SM 30:1

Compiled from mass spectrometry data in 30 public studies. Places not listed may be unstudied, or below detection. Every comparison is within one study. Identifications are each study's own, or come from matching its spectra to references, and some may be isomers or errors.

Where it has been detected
blood plasma (Homo sapiens) — 10 studies
blood serum (Homo sapiens) — 4 studies
sciatic nerve (Mus musculus) — 2 studies
retina (Mus musculus) — 2 studies
eggs (Aedes albopictus) — 1 study
Huh-7 Lok cells (Homo sapiens) — 1 study
subcutaneous adipose tissue (Homo sapiens) — 1 study
GSC 8-11 cells (Homo sapiens) — 1 study
pancreatic cyst fluid (Homo sapiens) — 1 study
skeletal muscle (Homo sapiens) — 1 study
muscle (Homo sapiens) — 1 study
prostate (Homo sapiens) — 1 study
umbilical cord blood plasma (Homo sapiens) — 1 study
cord blood plasma (Homo sapiens) — 1 study
liver (Mus musculus) — 1 study
dorsal root ganglion (Mus musculus) — 1 study
blood plasma (Mus musculus) — 1 study
macrophages (Mus musculus) — 1 study
kidney (Mus musculus) — 1 study
blood plasma (Rattus norvegicus) — 1 study
supraspinatus muscle (Rattus norvegicus) — 1 study
distal colon (Rattus norvegicus) — 1 study
colon (Rattus norvegicus) — 1 study
intestinal neoplasm (Rattus norvegicus) — 1 study

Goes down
1 month vs baseline on the South Beach diet — plasma of obese postmenopausal breast cancer survivors on the South Beach diet weight-loss program — 1.6-fold (n=10)

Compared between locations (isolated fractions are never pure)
cord blood vs first trimester maternal plasma — Homo sapiens — 2.2-fold lower (n=44)